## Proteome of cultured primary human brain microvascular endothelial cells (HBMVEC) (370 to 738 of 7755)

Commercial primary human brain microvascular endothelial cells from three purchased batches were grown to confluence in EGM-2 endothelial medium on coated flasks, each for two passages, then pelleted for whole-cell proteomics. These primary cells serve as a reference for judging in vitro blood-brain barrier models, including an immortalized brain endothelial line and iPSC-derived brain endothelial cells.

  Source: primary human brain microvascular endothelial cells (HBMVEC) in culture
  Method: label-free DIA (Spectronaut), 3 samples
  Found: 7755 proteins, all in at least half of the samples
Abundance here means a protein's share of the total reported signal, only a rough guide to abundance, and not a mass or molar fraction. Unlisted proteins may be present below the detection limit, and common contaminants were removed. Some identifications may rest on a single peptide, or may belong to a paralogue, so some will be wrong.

Gene name,Name,Share (ppm)
RPS21,Small ribosomal subunit protein eS21,470
VARS1,Valine--tRNA ligase,470
ALDH1A1,Aldehyde dehydrogenase 1A1,470
SNU13,NHP2-like protein 1,460
HNRNPL,Heterogeneous nuclear ribonucleoprotein L,460
PPP2CA,Serine/threonine-protein phosphatase 2A catalytic subunit alpha isoform,460
CAPNS1,Calpain small subunit 1,460
SND1,Staphylococcal nuclease domain-containing protein 1,450
TLN1,Talin-1,450
PPP1R7,Protein phosphatase 1 regulatory subunit 7,450
SPTAN1,"Spectrin alpha chain, non-erythrocytic 1",450
EIF6,Eukaryotic translation initiation factor 6,450
PHC3,Polyhomeotic-like protein 3,450
EHD2,EH domain-containing protein 2,450
NME1,Nucleoside diphosphate kinase A,450
RPL10,Large ribosomal subunit protein uL16,450
EZR,Ezrin,450
STMN1,Stathmin,450
ELAVL1,ELAV-like protein 1,440
DSTN,Destrin,440
KHSRP,Far upstream element-binding protein 2,440
COTL1,Coactosin-like protein,440
ATP5MK,"ATP synthase F(0) complex subunit k, mitochondrial",440
RBMX,"RNA-binding motif protein, X chromosome",440
PAICS,Bifunctional phosphoribosylaminoimidazole carboxylase/phosphoribosylaminoimidazole succinocarboxamide synthetase,440
HMGA2,High mobility group protein HMGI-C,440
ADSS2,Adenylosuccinate synthetase isozyme 2,430
TCP1,T-complex protein 1 subunit alpha,430
GLUD1,"Glutamate dehydrogenase 1, mitochondrial",430
MLLT6,Protein AF-17,430
PABPC1,Polyadenylate-binding protein 1,430
ACTR2,Actin-related protein 2,430
ARF3/ARF1,ADP-ribosylation factor 3,430
EIF3G,Eukaryotic translation initiation factor 3 subunit G,430
CYB5R3,NADH-cytochrome b5 reductase 3,430
PSMB4,Proteasome subunit beta type-4,430
SEC31A,Protein transport protein Sec31A,430
FUBP1,Far upstream element-binding protein 1,430
SEPTIN7,Septin-7,420
CD44,CD44 antigen,420
MYO1C,Unconventional myosin-Ic,420
PEBP1,Phosphatidylethanolamine-binding protein 1,420
COPB2,Coatomer subunit beta',420
CCT7,T-complex protein 1 subunit eta,420
ESYT1,Extended synaptotagmin-1,410
EIF4G1,Eukaryotic translation initiation factor 4 gamma 1,410
DNAH7,Dynein axonemal heavy chain 7,410
ACLY,ATP-citrate synthase,410
RPS7,Small ribosomal subunit protein eS7,410
CTTN,Src substrate cortactin,410
ARCN1,Coatomer subunit delta,410
CAGE1,Cancer-associated gene 1 protein,400
PSMA1,Proteasome subunit alpha type-1,400
DDOST,Dolichyl-diphosphooligosaccharide--protein glycosyltransferase 48 kDa subunit,400
EHD1,EH domain-containing protein 1,400
DLST,"Dihydrolipoyllysine-residue succinyltransferase component of 2-oxoglutarate dehydrogenase complex, mitochondrial",400
PRXL2A,Peroxiredoxin-like 2A,400
PPP2R1A,Serine/threonine-protein phosphatase 2A 65 kDa regulatory subunit A alpha isoform,400
HLA-C,"HLA class I histocompatibility antigen, C alpha chain",400
JPT2,Jupiter microtubule associated homolog 2,400
PDCD6IP,Programmed cell death 6-interacting protein,400
CAPRIN1,Caprin-1,400
TMED10,Transmembrane emp24 domain-containing protein 10,400
TUBB3,Tubulin beta-3 chain,400
EIF1,Eukaryotic translation initiation factor 1,390
SSB,Lupus La protein,390
DBN1,Drebrin,390
HSPA4L,Heat shock 70 kDa protein 4L,390
CTNND1,Catenin delta-1,390
SRSF7,Serine/arginine-rich splicing factor 7,390
GNB1,Guanine nucleotide-binding protein G(I)/G(S)/G(T) subunit beta-1,390
RPL38,Large ribosomal subunit protein eL38,390
MTHFD1,"C-1-tetrahydrofolate synthase, cytoplasmic",390
ILF2,Interleukin enhancer-binding factor 2,390
SCARB2,Lysosome membrane protein 2,390
VDAC3,Non-selective voltage-gated ion channel VDAC3,390
SELP,P-selectin,390
LMAN2,Vesicular integral-membrane protein VIP36,390
CBX3,Chromobox protein homolog 3,380
DHX9,ATP-dependent RNA helicase A,380
SERPINB6,Serpin B6,380
RPS15,Small ribosomal subunit protein uS19,380
RPL9,Large ribosomal subunit protein uL6,380
TPT1,Translationally-controlled tumor protein,380
EIF2S1,Eukaryotic translation initiation factor 2 subunit 1,380
FH,"Fumarate hydratase, mitochondrial",380
TBCA,Tubulin-specific chaperone A,380
HYOU1,Hypoxia up-regulated protein 1,380
RPL18A,Large ribosomal subunit protein eL20,380
PFKP,"ATP-dependent 6-phosphofructokinase, platelet type",380
STOML2,"Stomatin-like protein 2, mitochondrial",380
YWHAG,14-3-3 protein gamma,380
S100A16,Protein S100-A16,370
COX5B,"Cytochrome c oxidase subunit 5B, mitochondrial",370
COPZ1,Coatomer subunit zeta-1,370
U2AF2,Splicing factor U2AF 65 kDa subunit,370
CNDP2,Cytosolic non-specific dipeptidase,370
UQCRC1,"Cytochrome b-c1 complex subunit 1, mitochondrial",370
AHCY,Adenosylhomocysteinase,370
G6PD,Glucose-6-phosphate 1-dehydrogenase,360
ARPC3,Actin-related protein 2/3 complex subunit 3,360
ATP5MG,"ATP synthase F(0) complex subunit g, mitochondrial",360
UBE2L3,Ubiquitin-conjugating enzyme E2 L3,360
ATL3,Atlastin-3,360
NT5E,5'-nucleotidase,360
KRT19,"Keratin, type I cytoskeletal 19",360
UFM1,Ubiquitin-fold modifier 1,360
NDUFA4,Cytochrome c oxidase subunit NDUFA4,360
LRPPRC,"Leucine-rich PPR motif-containing protein, mitochondrial",360
CLTA,Clathrin light chain A,360
DKC1,H/ACA ribonucleoprotein complex subunit DKC1,360
EIF3C,Eukaryotic translation initiation factor 3 subunit C,360
KCTD12,BTB/POZ domain-containing protein KCTD12,360
STOM,Stomatin,360
PTMS,Parathymosin,360
HLA-B,"HLA class I histocompatibility antigen, B alpha chain",360
MAPK1IP1L,MAPK-interacting and spindle-stabilizing protein-like,360
RPS26,Small ribosomal subunit protein eS26,350
RPL31,Large ribosomal subunit protein eL31,350
NUDC,Nuclear migration protein nudC,350
HNRNPH3,Heterogeneous nuclear ribonucleoprotein H3,350
ANP32A,Acidic leucine-rich nuclear phosphoprotein 32 family member A,350
DPYSL3,Dihydropyrimidinase-related protein 3,350
COX7A2,"Cytochrome c oxidase subunit 7A2, mitochondrial",350
ACTR1A,Alpha-centractin,350
HSPH1,Heat shock protein 105 kDa,350
SEC61B,Protein transport protein Sec61 subunit beta,350
CCT6A,T-complex protein 1 subunit zeta,350
CTSZ,Cathepsin Z,350
MAP1B,Microtubule-associated protein 1B,350
PSMA4,Proteasome subunit alpha type-4,350
ARL6IP5,PRA1 family protein 3,340
NAMPT,Nicotinamide phosphoribosyltransferase,340
TMSB10,Thymosin beta-10,340
RALA,Ras-related protein Ral-A,340
GNB2,Guanine nucleotide-binding protein G(I)/G(S)/G(T) subunit beta-2,340
TFRC,Transferrin receptor protein 1,340
DDX3X,ATP-dependent RNA helicase DDX3X,340
COPG1,Coatomer subunit gamma-1,340
ACTA1,"Actin, alpha skeletal muscle",340
TARS1,"Threonine--tRNA ligase 1, cytoplasmic",340
HSPA4,Heat shock 70 kDa protein 4,340
SERBP1,SERPINE1 mRNA-binding protein 1,340
PSMD1,26S proteasome non-ATPase regulatory subunit 1,340
PSMA7,Proteasome subunit alpha type-7,340
SNRPD2,Small nuclear ribonucleoprotein Sm D2,330
UBE2D3,Ubiquitin-conjugating enzyme E2 D3,330
SFXN1,Sideroflexin-1,330
PDLIM1,PDZ and LIM domain protein 1,330
UCHL1,Ubiquitin carboxyl-terminal hydrolase isozyme L1,330
TST,Thiosulfate sulfurtransferase,330
ATP6V1D,V-type proton ATPase subunit D,330
COMT,Catechol O-methyltransferase,330
BAX,Apoptosis regulator BAX,330
EIF2S2,Eukaryotic translation initiation factor 2 subunit 2,330
TUBB2A,Tubulin beta-2A chain,330
CSE1L,Exportin-2,330
IGF2BP3,Insulin-like growth factor 2 mRNA-binding protein 3,320
ACTN2,Alpha-actinin-2,320
PSMA3,Proteasome subunit alpha type-3,320
ETFB,Electron transfer flavoprotein subunit beta,320
GLRX3,Glutaredoxin-3,320
DDX21,Nucleolar RNA helicase 2,320
EDF1,Endothelial differentiation-related factor 1,320
IDH1,Isocitrate dehydrogenase [NADP] cytoplasmic,320
KHDRBS1,"KH domain-containing, RNA-binding, signal transduction-associated protein 1",320
NNMT,Nicotinamide N-methyltransferase,310
PDAP1,28 kDa heat- and acid-stable phosphoprotein,310
PC,"Pyruvate carboxylase, mitochondrial",310
RPL32,Large ribosomal subunit protein eL32,310
PCNA,Proliferating cell nuclear antigen,310
FERMT3,Fermitin family homolog 3,310
PALM2AKAP2,PALM2-AKAP2 fusion protein,310
DEK,Protein DEK,310
H2AZ1/H2AZ2,Histone H2A.Z,310
THRAP3,Thyroid hormone receptor-associated protein 3,310
COX4I1,"Cytochrome c oxidase subunit 4 isoform 1, mitochondrial",310
NOL3,Nucleolar protein 3,310
DUT,"Deoxyuridine 5'-triphosphate nucleotidohydrolase, mitochondrial",310
SLC25A24,Mitochondrial adenyl nucleotide antiporter SLC25A24,310
RAP1B,Ras-related protein Rap-1b,310
MOV10,Helicase MOV-10,310
SNRPD3,Small nuclear ribonucleoprotein Sm D3,310
PPM1F,Protein phosphatase 1F,310
TFG,Protein TFG,310
IARS1,"Isoleucine--tRNA ligase, cytoplasmic",310
CCT5,T-complex protein 1 subunit epsilon,310
EIF3B,Eukaryotic translation initiation factor 3 subunit B,310
TMEM256,Transmembrane protein 256,310
RAB14,Ras-related protein Rab-14,310
SRI,Sorcin,300
SEPTIN2,Septin-2,300
RPS27,Small ribosomal subunit protein eS27,300
NUDT21,Cleavage and polyadenylation specificity factor subunit 5,300
SNAP23,Synaptosomal-associated protein 23,300
DAD1,Dolichyl-diphosphooligosaccharide--protein glycosyltransferase subunit DAD1,300
HYDIN,Hydrocephalus-inducing protein homolog,300
SRM,Spermidine synthase,300
DDB1,DNA damage-binding protein 1,300
ALYREF,THO complex subunit 4,300
RAC2,Ras-related C3 botulinum toxin substrate 2,300
SERPINB8,Serpin B8,300
NQO1,NAD(P)H dehydrogenase [quinone] 1,300
MARS1,"Methionine--tRNA ligase, cytoplasmic",300
MAT2A,S-adenosylmethionine synthase isoform type-2,300
APMAP,Adipocyte plasma membrane-associated protein,300
RANGAP1,Ran GTPase-activating protein 1,300
SNX3,Sorting nexin-3,300
G3BP2,Ras GTPase-activating protein-binding protein 2,300
SLC25A6,ADP/ATP translocase 3,300
CTSB,Cathepsin B,300
CEMIP,Cell migration-inducing and hyaluronan-binding protein,300
LSM3,U6 snRNA-associated Sm-like protein LSm3,300
GPI,Glucose-6-phosphate isomerase,300
TRA2B,Transformer-2 protein homolog beta,290
ABRACL,Costars family protein ABRACL,290
ACP1,Low molecular weight phosphotyrosine protein phosphatase,290
PRMT1,Protein arginine N-methyltransferase 1,290
ARPC1B,Actin-related protein 2/3 complex subunit 1B,290
EIF2S3,Eukaryotic translation initiation factor 2 subunit 3,290
PROCR,Endothelial protein C receptor,290
CDC42,Cell division control protein 42 homolog,290
HNRNPAB,Heterogeneous nuclear ribonucleoprotein A/B,290
SSR1,Translocon-associated protein subunit alpha,290
TXNDC17,Thioredoxin domain-containing protein 17,290
FNDC3B,Fibronectin type III domain-containing protein 3B,290
NASP,Nuclear autoantigenic sperm protein,290
NEDD8,Ubiquitin-like protein NEDD8,290
EMD,Emerin,290
LMAN1,Protein ERGIC-53,290
CORO1C,Coronin-1C,290
SRSF4,Serine/arginine-rich splicing factor 4,290
SYNM,Synemin,280
PSMD13,26S proteasome non-ATPase regulatory subunit 13,280
TUBB8,Tubulin beta-8 chain,280
SNRNP70,U1 small nuclear ribonucleoprotein 70 kDa,280
GARS1,Glycine--tRNA ligase,280
SUPT16H,FACT complex subunit SPT16,280
NARS1,"Asparagine--tRNA ligase, cytoplasmic",280
PSMC3,26S proteasome regulatory subunit 6A,280
RAB2A,Ras-related protein Rab-2A,280
MTPN,Myotrophin,280
ACO2,"Aconitate hydratase, mitochondrial",280
RPN2,Dolichyl-diphosphooligosaccharide--protein glycosyltransferase subunit 2,280
PLOD2,"Procollagen-lysine,2-oxoglutarate 5-dioxygenase 2",280
RPL35A,Large ribosomal subunit protein eL33,280
PRDX2,Peroxiredoxin-2,280
SERPINB2,Plasminogen activator inhibitor 2,280
SMARCB1,SWI/SNF-related matrix-associated actin-dependent regulator of chromatin subfamily B member 1,280
MAP1LC3B2/MAP1LC3B,Microtubule-associated protein 1 light chain 3 beta 2,280
SF3B1,Splicing factor 3B subunit 1,280
PARP1,Poly [ADP-ribose] polymerase 1,280
TBCB,Tubulin-folding cofactor B,280
SPTBN1,"Spectrin beta chain, non-erythrocytic 1",280
CAST,Calpastatin,280
HMGB2,High mobility group protein B2,280
F11R,Junctional adhesion molecule A,280
QKI,KH domain-containing RNA-binding protein QKI,280
CNTNAP1,Contactin-associated protein 1,280
SH3GL1,Endophilin-A2,280
SSBP1,"Single-stranded DNA-binding protein, mitochondrial",270
GNG12,Guanine nucleotide-binding protein G(I)/G(S)/G(O) subunit gamma-12,270
FDPS,Farnesyl pyrophosphate synthase,270
ETF1,Eukaryotic peptide chain release factor subunit 1,270
HAUS6,HAUS augmin-like complex subunit 6,270
TPD52L2,Tumor protein D54,270
LSS,Lanosterol synthase,270
PEA15,Astrocytic phosphoprotein PEA-15,270
PDLIM7,PDZ and LIM domain protein 7,270
SGTA,Small glutamine-rich tetratricopeptide repeat-containing protein alpha,270
HNRNPA1,Heterogeneous nuclear ribonucleoprotein A1,270
USP14,Ubiquitin carboxyl-terminal hydrolase 14,270
EFHD2,EF-hand domain-containing protein D2,270
GLO1,Lactoylglutathione lyase,270
PPA1,Inorganic pyrophosphatase,270
TMEM43,Transmembrane protein 43,270
CTNNB1,Catenin beta-1,270
ACOT7,Cytosolic acyl coenzyme A thioester hydrolase,270
GSTK1,Glutathione S-transferase kappa 1,270
RPL26,Large ribosomal subunit protein uL24,270
GCN1,Stalled ribosome sensor GCN1,260
TRIOBP,TRIO and F-actin-binding protein,260
UGGT1,UDP-glucose:glycoprotein glucosyltransferase 1,260
DYNLRB1,Dynein light chain roadblock-type 1,260
PGRMC1,Membrane-associated progesterone receptor component 1,260
SNRPA1,U2 small nuclear ribonucleoprotein A',260
TJP2,Tight junction protein 2,260
PLOD1,"Procollagen-lysine,2-oxoglutarate 5-dioxygenase 1",260
ANXA11,Annexin A11,260
MYH14,Myosin-14,260
NSFL1C,NSFL1 cofactor p47,260
PGK2,Phosphoglycerate kinase 2,260
MBOAT7,Membrane-bound acylglycerophosphatidylinositol O-acyltransferase MBOAT7,260
SLC25A4,ADP/ATP translocase 1,260
MYO1D,Unconventional myosin-Id,260
TAX1BP3,Tax1-binding protein 3,260
EPRS1,Bifunctional glutamate/proline--tRNA ligase,260
HPCAL1,Hippocalcin-like protein 1,260
UQCRC2,"Cytochrome b-c1 complex subunit 2, mitochondrial",260
B2M,Beta-2-microglobulin,260
TMX1,Thioredoxin-related transmembrane protein 1,260
BUB3,Mitotic checkpoint protein BUB3,260
GSAP,Gamma-secretase-activating protein,260
SH3BGRL,Adapter SH3BGRL,260
FKBP3,Peptidyl-prolyl cis-trans isomerase FKBP3,260
NUDT5,ADP-sugar pyrophosphatase,260
SRSF9,Serine/arginine-rich splicing factor 9,260
OSTC,Oligosaccharyltransferase complex subunit OSTC,260
TMA7,Translation machinery-associated protein 7,260
VARS2,"Valine--tRNA ligase, mitochondrial",260
DNAJA1,DnaJ homolog subfamily A member 1,250
RPS24,Small ribosomal subunit protein eS24,250
MAPRE1,Microtubule-associated protein RP/EB family member 1,250
RAD23B,UV excision repair protein RAD23 homolog B,250
VAMP3,Vesicle-associated membrane protein 3,250
EIF3I,Eukaryotic translation initiation factor 3 subunit I,250
HARS1,"Histidine--tRNA ligase, cytoplasmic",250
IPO5,Importin-5,250
CAPN1,Calpain-1 catalytic subunit,250
PSMC5,26S proteasome regulatory subunit 8,250
AHSA1,Activator of 90 kDa heat shock protein ATPase homolog 1,250
RTN3,Reticulon-3,250
DBI,Acyl-CoA-binding protein,250
UGDH,UDP-glucose 6-dehydrogenase,250
DAZAP1,DAZ-associated protein 1,250
HADHA,"Trifunctional enzyme subunit alpha, mitochondrial",250
DNAJB1,DnaJ homolog subfamily B member 1,250
HM13,Signal peptide peptidase,250
OLA1,Obg-like ATPase 1,240
SKP1,S-phase kinase-associated protein 1,240
SEC23A,Protein transport protein Sec23A,240
NAGK,N-acetyl-D-glucosamine kinase,240
PSMD2,26S proteasome non-ATPase regulatory subunit 2,240
CIRBP,Cold-inducible RNA-binding protein,240
ATP5F1C,"ATP synthase F(1) complex subunit gamma, mitochondrial",240
PSMD7,26S proteasome non-ATPase regulatory subunit 7,240
DBNL,Drebrin-like protein,240
RARS1,"Arginine--tRNA ligase, cytoplasmic",240
SSRP1,FACT complex subunit SSRP1,240
SEC22B,Vesicle-trafficking protein SEC22b,240
AP2A1,AP-2 complex subunit alpha-1,240
SCP2,Sterol carrier protein 2,240
CHMP4B,Charged multivesicular body protein 4b,240
IGF2BP2,Insulin-like growth factor 2 mRNA-binding protein 2,240
ATP5MF,"ATP synthase F(0) complex subunit f, mitochondrial",240
UBE2K,Ubiquitin-conjugating enzyme E2 K,240
GSN,Gelsolin,240
UBE2I,SUMO-conjugating enzyme UBC9,240
NANS,N-acetylneuraminate-9-phosphate synthase,240
CNN3,Calponin-3,240
MGST2,Microsomal glutathione S-transferase 2,240
PSMB6,Proteasome subunit beta type-6,240
SF3B3,Splicing factor 3B subunit 3,240
LARS1,"Leucine--tRNA ligase, cytoplasmic",230
SNRPF,Small nuclear ribonucleoprotein F,230
GNA13,Guanine nucleotide-binding protein subunit alpha-13,230
ERLIN2,Erlin-2,230
TOR1AIP1,Torsin-1A-interacting protein 1,230
ALDH2,"Aldehyde dehydrogenase, mitochondrial",230
PSMC1,26S proteasome regulatory subunit 4,230
CBR1,Carbonyl reductase [NADPH] 1,230
RBBP4,Histone-binding protein RBBP4,230
CAPZA2,F-actin-capping protein subunit alpha-2,230
MOGS,Mannosyl-oligosaccharide glucosidase,230
AP2B1,AP-2 complex subunit beta,230
ZNF185,Zinc finger protein 185,230
SSR4,Translocon-associated protein subunit delta,230
NUTF2,Nuclear transport factor 2,230
HMOX1,Heme oxygenase 1,230